**UDP-glucose 4-epimerase (Gale), Drosophila melanogaster**

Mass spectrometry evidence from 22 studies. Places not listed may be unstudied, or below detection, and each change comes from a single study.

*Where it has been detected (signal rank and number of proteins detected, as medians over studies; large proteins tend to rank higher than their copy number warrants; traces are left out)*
  S2 cells (Drosophila melanogaster with Cricket paralysis virus)  #35 of 1400 (1 study)
  S2 cells  #41 of 1400 (1 study)
  S2R+ cells  #180 of 4200 (1 study)
  head  #640 of 4600 (4 studies, 410 to 980)
  whole body  #580 of 3100 (3 studies, 540 to 580)
  male accessory gland  #500 of 1500 (1 study)
  larva  #1000 of 5100 (2 studies, 420 to 1600)
  midgut  #550 of 1400 (3 studies, 340 to 750)
  prepupa  #1300 of 6900 (1 study)
  testis  #1500 of 5700 (1 study)
  flight muscle  #1200 of 2200 (1 study)
  preblastoderm embryo extract  #1700 of 2500 (1 study)

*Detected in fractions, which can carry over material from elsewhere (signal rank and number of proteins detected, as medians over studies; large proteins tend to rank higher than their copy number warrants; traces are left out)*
  L2-4 cells, cytoplasm  #90 of 3300 (1 study)
  L2-4 cells, membranes  #120 of 3900 (1 study)
  L2-4 cells, soluble nuclear extract  #160 of 3800 (1 study)
  L2-4 cells, chromatin  #170 of 3400 (1 study)
  L2-4 cells, final pellet  #390 of 3300 (1 study)
  Kc167 cells, nucleus  #450 of 3600 (1 study)
  brain, mitochondria  #540 of 2000 (1 study)

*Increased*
  P. entomophila infection (6 h) vs uninfected [dissected guts of adult male Drosophila melanogaster]: 1.7× (n=5)
  P. entomophila infection (16 h) vs uninfected [dissected guts of adult male Drosophila melanogaster]: 1.6× (n=5)
  P. entomophila infection (16 h) vs uninfected [dissected guts of adult female Drosophila melanogaster]: 2× (n=5)
  Lsp2 knockdown vs control [Drosophila melanogaster prepupae]: 2.3× (n=6)

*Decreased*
  salm knockdown vs wild type [indirect flight muscles of adult Drosophila melanogaster]: 1.9× (n=2)

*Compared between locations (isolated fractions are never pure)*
  jump muscle vs flight muscle [Drosophila melanogaster]: 2.3× lower (n=2)